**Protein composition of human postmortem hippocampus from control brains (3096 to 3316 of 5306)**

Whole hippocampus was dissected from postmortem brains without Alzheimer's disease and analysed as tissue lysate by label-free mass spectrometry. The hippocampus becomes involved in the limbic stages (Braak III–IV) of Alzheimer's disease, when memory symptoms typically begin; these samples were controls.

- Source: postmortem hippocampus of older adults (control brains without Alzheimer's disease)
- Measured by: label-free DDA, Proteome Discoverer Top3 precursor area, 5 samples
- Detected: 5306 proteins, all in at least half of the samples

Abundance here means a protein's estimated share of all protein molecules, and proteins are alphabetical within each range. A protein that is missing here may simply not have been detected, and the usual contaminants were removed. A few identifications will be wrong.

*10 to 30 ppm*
gene	accession	name
ABCB7	O75027	Iron-sulfur clusters transporter ABCB7, mitochondrial
ACBD3	Q9H3P7	Golgi resident protein GCP60
ACSF2	Q96CM8	Medium-chain acyl-CoA ligase ACSF2, mitochondrial
ACTR1B	P42025	Beta-centractin
ACVR1	Q04771	Activin receptor type-1
AKR7A3	O95154	Aldo-keto reductase family 7 member A3
ANKRD46	Q86W74	Ankyrin repeat domain-containing protein 46
AP1B1	Q10567	AP-1 complex subunit beta-1
AP1G1	O43747	AP-1 complex subunit gamma-1
AP3M1	Q9Y2T2	AP-3 complex subunit mu-1
APBA2	Q99767	Amyloid-beta A4 precursor protein-binding family A member 2
APOA4	P06727	Apolipoprotein A-IV
ARHGAP12	Q8IWW6	Rho GTPase-activating protein 12
ARHGAP5	Q13017	Rho GTPase-activating protein 5
ARPIN	Q7Z6K5	Arpin
ASNS	P08243	Asparagine synthetase [glutamine-hydrolyzing]
ATG3	Q9NT62	Ubiquitin-like-conjugating enzyme ATG3
ATRN	O75882	Attractin
AURKAIP1	Q9NWT8	Small ribosomal subunit protein mS38
BBLN	Q9BUW7	Bublin coiled-coil protein
BCKDHB	P21953	2-oxoisovalerate dehydrogenase subunit beta, mitochondrial
BGN	P21810	Biglycan
BTN2A1	Q7KYR7	Butyrophilin subfamily 2 member A1
BZW2	Q9Y6E2	eIF5-mimic protein 1
C2CD4C	Q8TF44	C2 calcium-dependent domain-containing protein 4C
C3orf33	Q6P1S2	Protein C3orf33
CAD	P27708	Multifunctional protein CAD
CASP3	P42574	Caspase-3
CAST	P20810	Calpastatin
CBL	P22681	E3 ubiquitin-protein ligase CBL
CCDC51	Q96ER9	Mitochondrial potassium channel
CCM2	Q9BSQ5	Cerebral cavernous malformations 2 protein
CDKN1B	P46527	Cyclin-dependent kinase inhibitor 1B
CETN2	P41208	Centrin-2
CHM	P24386	Rab proteins geranylgeranyltransferase component A 1
CHUK	O15111	Inhibitor of nuclear factor kappa-B kinase subunit alpha
CIAO2B	Q9Y3D0	Cytosolic iron-sulfur assembly component 2B
CIAPIN1	Q6FI81	Anamorsin
CLCC1	Q96S66	Chloride channel CLIC-like protein 1
CNDP1	Q96KN2	Beta-Ala-His dipeptidase
COG5	Q9UP83	Conserved oligomeric Golgi complex subunit 5
COPS8	Q99627	COP9 signalosome complex subunit 8
COQ5	Q5HYK3	2-methoxy-6-polyprenyl-1,4-benzoquinol methylase, mitochondrial
CSNK1D	P48730	Casein kinase I isoform delta
CUL4A	Q13619	Cullin-4A
CYBC1	Q9BQA9	Cytochrome b-245 chaperone 1
DACT3	Q96B18	Dapper homolog 3
DCN	P07585	Decorin
DFFA	O00273	DNA fragmentation factor subunit alpha
DMAC2L	Q99766	ATP synthase subunit s, mitochondrial
DNAJC8	O75937	DnaJ homolog subfamily C member 8
DYRK1A	Q13627	Dual specificity tyrosine-phosphorylation-regulated kinase 1A
EFNB3	Q15768	Ephrin-B3
EIF2B3	Q9NR50	Translation initiation factor eIF2B subunit gamma
EMC6	Q9BV81	ER membrane protein complex subunit 6
EMC7	Q9NPA0	Endoplasmic reticulum membrane protein complex subunit 7
EPB41	P11171	Protein 4.1
EPS15	P42566	Epidermal growth factor receptor substrate 15
EXOG	Q9Y2C4	Nuclease EXOG, mitochondrial
FAM114A2	Q9NRY5	Protein FAM114A2
FAM136A	Q96C01	Protein FAM136A
FAM162A	Q96A26	Protein FAM162A
FAM177A1	Q8N128	Protein FAM177A1
FAM81A	Q8TBF8	Protein FAM81A
FDFT1	P37268	Squalene synthase
FKBP1B	P68106	Peptidyl-prolyl cis-trans isomerase FKBP1B
FKBP3	Q00688	Peptidyl-prolyl cis-trans isomerase FKBP3
FLAD1	Q8NFF5	FAD synthase
FUS	P35637	RNA-binding protein FUS
GABRA2	P47869	Gamma-aminobutyric acid receptor subunit alpha-2
GALC	P54803	Galactocerebrosidase
GATB	O75879	Glutamyl-tRNA(Gln) amidotransferase subunit B, mitochondrial
GET1	O00258	Guided entry of tail-anchored proteins factor 1
GFER	P55789	FAD-linked sulfhydryl oxidase ALR
GRAMD1B	Q3KR37	Protein Aster-B
GRIN2A	Q12879	Glutamate receptor ionotropic, NMDA 2A
GRM4	Q14833	Metabotropic glutamate receptor 4
GRM7	Q14831	Metabotropic glutamate receptor 7
GSDME	O60443	Gasdermin-E
GYG2	O15488	Glycogenin-2
HDDC2	Q7Z4H3	5'-deoxynucleotidase HDDC2
HERC1	Q15751	Probable E3 ubiquitin-protein ligase HERC1
HEXB	P07686	Beta-hexosaminidase subunit beta
HLA-DRA	P01903	HLA class II histocompatibility antigen, DR alpha chain
HMGCS1	Q01581	Hydroxymethylglutaryl-CoA synthase, cytoplasmic
HMGN1	P05114	Non-histone chromosomal protein HMG-14
HYI	Q5T013	Putative hydroxypyruvate isomerase
IGKV3-20	P01619	Immunoglobulin kappa variable 3-20
IRAG1	Q9Y6F6	Inositol 1,4,5-triphosphate receptor associated 1
IRS2	Q9Y4H2	Insulin receptor substrate 2
ISCA2	Q86U28	Iron-sulfur cluster assembly 2 homolog, mitochondrial
JPH4	Q96JJ6	Junctophilin-4
KATNB1	Q9BVA0	Katanin p80 WD40 repeat-containing subunit B1
KAZN	Q674X7	Kazrin
KCNIP2	Q9NS61	A-type potassium channel modulatory protein KCNIP2
KCTD4	Q8WVF5	BTB/POZ domain-containing protein KCTD4
KHDRBS1	Q07666	KH domain-containing, RNA-binding, signal transduction-associated protein 1
KIAA1549	Q9HCM3	UPF0606 protein KIAA1549
KIFBP	Q96EK5	KIF-binding protein
LEMD2	Q8NC56	LEM domain-containing protein 2
LGI4	Q8N135	Leucine-rich repeat LGI family member 4
LRG1	P02750	Leucine-rich alpha-2-glycoprotein
LRRC14	Q15048	Leucine-rich repeat-containing protein 14
LRRTM1	Q86UE6	Leucine-rich repeat transmembrane neuronal protein 1
LRRTM2	O43300	Leucine-rich repeat transmembrane neuronal protein 2
LSM14A	Q8ND56	Protein LSM14 homolog A
LSM14B	Q9BX40	Protein LSM14 homolog B
LUZP1	Q86V48	Leucine zipper protein 1
LZTFL1	Q9NQ48	Leucine zipper transcription factor-like protein 1
MACROD2	A1Z1Q3	ADP-ribose glycohydrolase MACROD2
MAPRE3	Q9UPY8	Microtubule-associated protein RP/EB family member 3
MARCHF5	Q9NX47	E3 ubiquitin-protein ligase MARCHF5
MARK4	Q96L34	MAP/microtubule affinity-regulating kinase 4
MDP1	Q86V88	Magnesium-dependent phosphatase 1
MIA3	Q5JRA6	Transport and Golgi organization protein 1 homolog
MRPS11	P82912	Small ribosomal subunit protein uS11m
MRPS15	P82914	Small ribosomal subunit protein uS15m
MRPS18A	Q9NVS2	Large ribosomal subunit protein mL66
MRPS2	Q9Y399	Small ribosomal subunit protein uS2m
MRPS21	P82921	Small ribosomal subunit protein bS21m
MRPS28	Q9Y2Q9	Small ribosomal subunit protein bS1m
MRPS34	P82930	Small ribosomal subunit protein mS34
MRPS9	P82933	Small ribosomal subunit protein uS9m
MX1	P20591	Interferon-induced GTP-binding protein Mx1
NAT8L	Q8N9F0	N-acetylaspartate synthetase
NCBP1	Q09161	Nuclear cap-binding protein subunit 1
NCBP2AS2	Q69YL0	Protein NCBP2AS2
NDUFAF5	Q5TEU4	Arginine-hydroxylase NDUFAF5, mitochondrial
NEXN	Q0ZGT2	Nexilin
NGLY1	Q96IV0	Peptide-N(4)-(N-acetyl-beta-glucosaminyl)asparagine amidase
NLGN3	Q9NZ94	Neuroligin-3
NMT1	P30419	Glycylpeptide N-tetradecanoyltransferase 1
NPC1	O15118	NPC intracellular cholesterol transporter 1
NPTN	Q9Y639	Neuroplastin
NRBP1	Q9UHY1	Nuclear receptor-binding protein
NRIP2	Q9BQI9	Nuclear receptor-interacting protein 2
NRIP3	Q9NQ35	Nuclear receptor-interacting protein 3
NTPCR	Q9BSD7	Cancer-related nucleoside-triphosphatase
NUDT2	P50583	Bis(5'-nucleosyl)-tetraphosphatase [asymmetrical]
ODR4	Q5SWX8	Protein odr-4 homolog
PABPN1	Q86U42	Polyadenylate-binding protein 2
PAK2	Q13177	Serine/threonine-protein kinase PAK 2
PCDH8	O95206	Protocadherin-8
PDE10A	Q9Y233	cAMP and cAMP-inhibited cGMP 3',5'-cyclic phosphodiesterase 10A
PDLIM3	Q53GG5	PDZ and LIM domain protein 3
PHKG1	Q16816	Phosphorylase b kinase gamma catalytic chain, skeletal muscle/heart isoform
PLCH2	O75038	1-phosphatidylinositol 4,5-bisphosphate phosphodiesterase eta-2
PLEKHA5	Q9HAU0	Pleckstrin homology domain-containing family A member 5
PLEKHO2	Q8TD55	Pleckstrin homology domain-containing family O member 2
PLSCR3	Q9NRY6	Phospholipid scramblase 3
PNKD	Q8N490	Probable thioesterase PNKD
POLR2E	P19388	DNA-directed RNA polymerases I, II, and III subunit RPABC1
PPFIA2	O75334	Liprin-alpha-2
PPP1CC	P36873	Serine/threonine-protein phosphatase PP1-gamma catalytic subunit
PRCP	P42785	Lysosomal Pro-X carboxypeptidase
PSME3	P61289	Proteasome activator complex subunit 3
PTDSS1	P48651	Phosphatidylserine synthase 1
PTGR2	Q8N8N7	Prostaglandin reductase 2
PTPN5	P54829	Tyrosine-protein phosphatase non-receptor type 5
RAB33A	Q14088	Ras-related protein Rab-33A
RAB9A	P51151	Ras-related protein Rab-9A
RALY	Q9UKM9	RNA-binding protein Raly
RANBP2	P49792	E3 SUMO-protein ligase RanBP2
RASAL1	O95294	RasGAP-activating-like protein 1
RHBDD2	Q6NTF9	Rhomboid domain-containing protein 2
RNF11	Q9Y3C5	RING finger protein 11
RNF7	Q9UBF6	RING-box protein 2
RO60	P10155	RNA-binding protein RO60
RRAGC	Q9HB90	Ras-related GTP-binding protein C
RSRC2	Q7L4I2	Arginine/serine-rich coiled-coil protein 2
RTKN	Q9BST9	Rhotekin
S1PR5	Q9H228	Sphingosine 1-phosphate receptor 5
SDF2	Q99470	Stromal cell-derived factor 2
SDSL	Q96GA7	Serine dehydratase-like
SEC11A	P67812	Signal peptidase complex catalytic subunit SEC11A
SELENOM	Q8WWX9	Selenoprotein M
SEMA7A	O75326	Semaphorin-7A
SETD7	Q8WTS6	Histone-lysine N-methyltransferase SETD7
SF3A2	Q15428	Splicing factor 3A subunit 2
SGPL1	O95470	Sphingosine-1-phosphate lyase 1
SH2B1	Q9NRF2	SH2B adapter protein 1
SLC17A6	Q9P2U8	Vesicular glutamate transporter 2
SLC25A42	Q86VD7	Mitochondrial coenzyme A transporter SLC25A42
SLC38A3	Q99624	Sodium-coupled neutral amino acid transporter 3
SLC39A12	Q504Y0	Zinc transporter ZIP12
SLC41A3	Q96GZ6	Solute carrier family 41 member 3
SMOC1	Q9H4F8	SPARC-related modular calcium-binding protein 1
SMYD5	Q6GMV2	Protein-lysine N-trimethyltransferase SMYD5
SNAP47	Q5SQN1	Synaptosomal-associated protein 47
SNRPGP15	A8MWD9	Putative small nuclear ribonucleoprotein G-like protein 15
SNX9	Q9Y5X1	Sorting nexin-9
SORBS3	O60504	Vinexin
SPAST	Q9UBP0	Spastin
SRSF5	Q13243	Serine/arginine-rich splicing factor 5
STAT5B	P51692	Signal transducer and activator of transcription 5B
SUMO1	P63165	Small ubiquitin-related modifier 1
SURF1	Q15526	Surfeit locus protein 1
SYVN1	Q86TM6	E3 ubiquitin-protein ligase synoviolin
TBC1D1	Q86TI0	TBC1 domain family member 1
TEX2	Q8IWB9	Testis-expressed protein 2
THTPA	Q9BU02	Thiamine-triphosphatase
TM9SF4	Q92544	Transmembrane 9 superfamily member 4
TRAPPC5	Q8IUR0	Trafficking protein particle complex subunit 5
TSC22D1	Q15714	TSC22 domain family protein 1
TSFM	P43897	Elongation factor Ts, mitochondrial
TSPAN15	O95858	Tetraspanin-15
TTYH2	Q9BSA4	Protein tweety homolog 2
UBE2Q1	Q7Z7E8	Ubiquitin-conjugating enzyme E2 Q1
UBTD1	Q9HAC8	Ubiquitin domain-containing protein 1
UPF3B	Q9BZI7	Regulator of nonsense transcripts 3B
USP25	Q9UHP3	Ubiquitin carboxyl-terminal hydrolase 25
VEZT	Q9HBM0	Vezatin
WASHC4	Q2M389	WASH complex subunit 4
WDR11	Q9BZH6	WD repeat-containing protein 11
WDR13	Q9H1Z4	WD repeat-containing protein 13
WDR45	Q9Y484	WD repeat domain phosphoinositide-interacting protein 4
WDR45B	Q5MNZ6	WD repeat domain phosphoinositide-interacting protein 3
XRCC5	P13010	X-ray repair cross-complementing protein 5
YTHDF2	Q9Y5A9	YTH domain-containing family protein 2
ZC3HAV1	Q7Z2W4	Zinc finger CCCH-type antiviral protein 1
ZNF326	Q5BKZ1	DBIRD complex subunit ZNF326